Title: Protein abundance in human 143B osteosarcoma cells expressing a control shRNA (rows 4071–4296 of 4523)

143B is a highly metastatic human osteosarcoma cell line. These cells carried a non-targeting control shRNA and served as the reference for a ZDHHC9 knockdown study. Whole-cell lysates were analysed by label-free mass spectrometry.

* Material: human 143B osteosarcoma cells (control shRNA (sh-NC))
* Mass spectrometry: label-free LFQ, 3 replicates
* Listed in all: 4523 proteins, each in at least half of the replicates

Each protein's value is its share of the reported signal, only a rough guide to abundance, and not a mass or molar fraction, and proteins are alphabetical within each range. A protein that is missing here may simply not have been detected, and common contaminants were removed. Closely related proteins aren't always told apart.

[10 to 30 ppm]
* ACTR8, Actin-related protein 8
* ADA, Adenosine deaminase
* ADAM10, Disintegrin and metalloproteinase domain-containing protein 10
* ADO, 2-aminoethanethiol dioxygenase
* AFAP1, Actin filament-associated protein 1
* AKR7A2, Aflatoxin B1 aldehyde reductase member 2
* ANAPC5, Anaphase-promoting complex subunit 5
* ANKRD44, Serine/threonine-protein phosphatase 6 regulatory ankyrin repeat subunit B
* ARFGEF3, Brefeldin A-inhibited guanine nucleotide-exchange protein 3
* ARHGAP12, Rho GTPase-activating protein 12
* ARHGAP24, Rho GTPase-activating protein 24
* ARHGAP5, Rho GTPase-activating protein 5
* ARHGEF28, Rho guanine nucleotide exchange factor 28
* ARNT, Aryl hydrocarbon receptor nuclear translocator
* ASMTL, Probable bifunctional dTTP/UTP pyrophosphatase/methyltransferase protein
* ATG2B, Autophagy-related protein 2 homolog B
* ATP2C1, Calcium-transporting ATPase type 2C member 1
* B3GALT6, Beta-1,3-galactosyltransferase 6
* BAG4, BAG family molecular chaperone regulator 4
* BCAR3, Breast cancer anti-estrogen resistance protein 3
* BCKDHA, 2-oxoisovalerate dehydrogenase subunit alpha, mitochondrial
* BECN1, Beclin-1
* BNIP1, Vesicle transport protein SEC20
* BPTF, Nucleosome-remodeling factor subunit BPTF
* BRD8, Bromodomain-containing protein 8
* C1orf50, Uncharacterized protein C1orf50
* C3, Complement C3
* CASK, Peripheral plasma membrane protein CASK
* CASP7, Caspase-7
* CCDC88A, Girdin
* CCDC93, Coiled-coil domain-containing protein 93
* CCNB2, G2/mitotic-specific cyclin-B2
* CDC42EP4, Cdc42 effector protein 4
* CDCA2, Cell division cycle-associated protein 2
* CDKN2AIP, CDKN2A-interacting protein
* CENPH, Centromere protein H
* CEP44, Centrosomal protein of 44 kDa
* CETN3, Centrin-3
* CGAS, Cyclic GMP-AMP synthase
* CHD8, Chromodomain-helicase-DNA-binding protein 8
* CHTF18, Chromosome transmission fidelity protein 18 homolog
* CLK3, Dual specificity protein kinase CLK3
* CLMP, CXADR-like membrane protein
* CMTR1, Cap-specific mRNA (nucleoside-2'-O-)-methyltransferase 1
* COG3, Conserved oligomeric Golgi complex subunit 3
* CREBBP, CREB-binding protein
* CRIP2, Cysteine-rich protein 2
* CRYL1, Lambda-crystallin homolog
* CSNK1D, Casein kinase I isoform delta
* CXorf38, Uncharacterized protein CXorf38
* CYTH2, Cytohesin-2
* DBT, Lipoamide acyltransferase component of branched-chain alpha-keto acid dehydrogenase complex, mitochondrial
* DCAF11, DDB1- and CUL4-associated factor 11
* DERPC, Decreased expression in renal and prostate cancer protein
* DGAT1, Diacylglycerol O-acyltransferase 1
* DNAJC21, DnaJ homolog subfamily C member 21
* DOCK4, Dedicator of cytokinesis protein 4
* DOCK5, Dedicator of cytokinesis protein 5
* DOCK9, Dedicator of cytokinesis protein 9
* DOK1, Docking protein 1
* DPH1, 2-(3-amino-3-carboxypropyl)histidine synthase subunit 1
* DSN1, Kinetochore-associated protein DSN1 homolog
* EBP, 3-beta-hydroxysteroid-Delta(8),Delta(7)-isomerase
* ECT2, Protein ECT2
* EDRF1, Erythroid differentiation-related factor 1
* EHD2, EH domain-containing protein 2
* EHMT2, Histone-lysine N-methyltransferase EHMT2
* EIF4EBP2, Eukaryotic translation initiation factor 4E-binding protein 2
* ELL, RNA polymerase II elongation factor ELL
* EPM2AIP1, EPM2A-interacting protein 1
* FAM111B, Serine protease FAM111B
* FAM210A, Protein FAM210A
* FAM83G, Protein FAM83G
* FARP1, FERM, ARHGEF and pleckstrin domain-containing protein 1
* FBXO9, F-box only protein 9
* FNBP4, Formin-binding protein 4
* FXN, Frataxin, mitochondrial
* GLB1, Beta-galactosidase
* GOLGA1, Golgin subfamily A member 1
* GPALPP1, GPALPP motifs-containing protein 1
* GPATCH4, G patch domain-containing protein 4
* GTPBP3, 5-taurinomethyluridine-[tRNA] synthase subunit GTPB3, mitochondrial
* HAUS7, HAUS augmin-like complex subunit 7
* HECTD1, E3 ubiquitin-protein ligase HECTD1
* HJURP, Holliday junction recognition protein
* HMGN1, Non-histone chromosomal protein HMG-14
* HOXB6, Homeobox protein Hox-B6
* HPS3, BLOC-2 complex member HPS3
* HPS6, BLOC-2 complex member HPS6
* IBA57, Iron-sulfur cluster assembly factor IBA57, mitochondrial
* IFRD1, Interferon-related developmental regulator 1
* IKBKB, Inhibitor of nuclear factor kappa-B kinase subunit beta
* JUP, Junction plakoglobin
* KANK2, KN motif and ankyrin repeat domain-containing protein 2
* KAT8, Histone acetyltransferase KAT8
* KATNA1, Katanin p60 ATPase-containing subunit A1
* KDM5C, Lysine-specific demethylase 5C
* KIF20B, Kinesin-like protein KIF20B
* KIRREL1, Kin of IRRE-like protein 1
* KLHL4, Kelch-like protein 4
* KNSTRN, Small kinetochore-associated protein
* LACTB2, Endoribonuclease LACTB2
* LETMD1, LETM1 domain-containing protein 1
* MACO1, Macoilin
* MAN2B1, Lysosomal alpha-mannosidase
* MASTL, Serine/threonine-protein kinase greatwall
* MAU2, MAU2 chromatid cohesion factor homolog
* MBD1, Methyl-CpG-binding domain protein 1
* MED12, Mediator of RNA polymerase II transcription subunit 12
* MED22, Mediator of RNA polymerase II transcription subunit 22
* METTL2B/METTL2A, tRNA N(3)-cytidine methyltransferase METTL2B
* MEX3D/MEX3B, RNA-binding protein MEX3D
* MFN1, Mitofusin-1
* MTA3, Metastasis-associated protein MTA3
* MTMR12, Myotubularin-related protein 12
* MTMR9, Myotubularin-related protein 9
* MVK, Mevalonate kinase
* MYO10, Unconventional myosin-X
* MYO19, Unconventional myosin-XIX
* N4BP1, NEDD4-binding protein 1
* NAF1, H/ACA ribonucleoprotein complex non-core subunit NAF1
* NAV1, Neuron navigator 1
* NBR1, Next to BRCA1 gene 1 protein
* NCAM1, Neural cell adhesion molecule 1
* NCAPD3, Condensin-2 complex subunit D3
* NEPRO, Nucleolus and neural progenitor protein
* NEU1, Sialidase-1
* NMI, N-myc-interactor
* NOL12, Nucleolar protein 12
* NOL8, Nucleolar protein 8
* NRCAM, Neuronal cell adhesion molecule
* NSMCE3, Non-structural maintenance of chromosomes element 3 homolog
* NSUN6, tRNA (cytosine(72)-C(5))-methyltransferase NSUN6
* NUDT8, Mitochondrial coenzyme A diphosphatase NUDT8
* OCLN, Occludin
* ODR4, Protein odr-4 homolog
* OXSM, 3-oxoacyl-[acyl-carrier-protein] synthase, mitochondrial
* PACS1, Phosphofurin acidic cluster sorting protein 1
* PAPOLG, Poly(A) polymerase gamma
* PARVB, Beta-parvin
* PEX19, Peroxisomal biogenesis factor 19
* PEX5, Peroxisomal targeting signal 1 receptor
* PHF3, PHD finger protein 3
* PHKA1, Phosphorylase b kinase regulatory subunit alpha, skeletal muscle isoform
* PINX1, PIN2/TERF1-interacting telomerase inhibitor 1
* PLEKHA1, Pleckstrin homology domain-containing family A member 1
* PLXNA2, Plexin-A2
* PMS1, PMS1 protein homolog 1
* PNISR, Arginine/serine-rich protein PNISR
* POGLUT2, Protein O-glucosyltransferase 2
* POLR3F, DNA-directed RNA polymerase III subunit RPC6
* POP4, Ribonuclease P protein subunit p29
* PPIL2, RING-type E3 ubiquitin-protein ligase PPIL2
* PREPL, Prolyl endopeptidase-like
* PTPRF, Receptor-type tyrosine-protein phosphatase F
* RABEPK, Rab9 effector protein with kelch motifs
* RCC1L, RCC1-like G exchanging factor-like protein
* RETREG2, Reticulophagy regulator 2
* RMND1, Required for meiotic nuclear division protein 1 homolog
* RPS6KA1, Ribosomal protein S6 kinase alpha-1
* RRAGB/RRAGA, Ras-related GTP-binding protein B
* RUNX3, Runt-related transcription factor 3
* SASH1, SAM and SH3 domain-containing protein 1
* SCAF1, Splicing factor, arginine/serine-rich 19
* SFSWAP, Splicing factor, suppressor of white-apricot homolog
* SHOC2, Leucine-rich repeat protein SHOC-2
* SIPA1L1, Signal-induced proliferation-associated 1-like protein 1
* SIRT1, NAD-dependent protein deacetylase sirtuin-1
* SIRT5, NAD-dependent protein deacylase sirtuin-5, mitochondrial
* SKP2, S-phase kinase-associated protein 2
* SLC33A1, Acetyl-coenzyme A transporter 1
* SMARCA2, SWI/SNF-related matrix-associated actin-dependent regulator of chromatin subfamily A member 2
* SMCR8, Guanine nucleotide exchange protein SMCR8
* SMIM26, Small integral membrane protein 26
* SMURF2, E3 ubiquitin-protein ligase SMURF2
* SNX17, Sorting nexin-17
* SNX33, Sorting nexin-33
* SPDL1, Protein Spindly
* SRPK2, SRSF protein kinase 2
* SRSF4, Serine/arginine-rich splicing factor 4
* STEEP1, STING ER exit protein
* STX17, Syntaxin-17
* SUGP2, SURP and G-patch domain-containing protein 2
* SYTL4, Synaptotagmin-like protein 4
* TBC1D1, TBC1 domain family member 1
* TCEAL3/TCEAL5, Transcription elongation factor A protein-like 3
* TMED3, Transmembrane emp24 domain-containing protein 3
* TMF1, TATA element modulatory factor
* TNRC6A, Trinucleotide repeat-containing gene 6A protein
* TNRC6B, Trinucleotide repeat-containing gene 6B protein
* TOX4, TOX high mobility group box family member 4
* TPBG, Trophoblast glycoprotein
* TRAPPC8, Trafficking protein particle complex subunit 8
* TSEN54, tRNA-splicing endonuclease subunit Sen54
* TTC27, Tetratricopeptide repeat protein 27
* TUT4, Terminal uridylyltransferase 4
* UNG, Uracil-DNA glycosylase
* URI1, Unconventional prefoldin RPB5 interactor 1
* USF2, Upstream stimulatory factor 2
* USP16, Ubiquitin carboxyl-terminal hydrolase 16
* VPS36, Vacuolar protein-sorting-associated protein 36
* VPS53, Vacuolar protein sorting-associated protein 53 homolog
* WDR37, WD repeat-containing protein 37
* WDR47, WD repeat-containing protein 47
* WDR76, WD repeat-containing protein 76
* WIZ, Protein Wiz
* XPO6, Exportin-6
* YEATS2, YEATS domain-containing protein 2
* ZCCHC4, rRNA N(6)-adenosine-methyltransferase ZCCHC4
* ZFP64, Zinc finger protein 64
* ZNF148, Zinc finger protein 148
* ZNF281, Zinc finger protein 281
* ZYG11B, Protein zyg-11 homolog B
* ZZEF1, Zinc finger ZZ-type and EF-hand domain-containing protein 1

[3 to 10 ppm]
* ALKBH2, DNA oxidative demethylase ALKBH2
* COL4A2, Collagen alpha-2(IV) chain
* EFEMP1, EGF-containing fibulin-like extracellular matrix protein 1
* EYA3, Protein phosphatase EYA3
* GNPAT, Dihydroxyacetone phosphate acyltransferase
* HERC5, E3 ISG15--protein ligase HERC5
* MAN2C1, Alpha-mannosidase 2C1
* PHIP, PH-interacting protein
* RAB9A, Ras-related protein Rab-9A
* STARD7, StAR-related lipid transfer protein 7, mitochondrial
* TCF20, Transcription factor 20
* TOPBP1, DNA topoisomerase 2-binding protein 1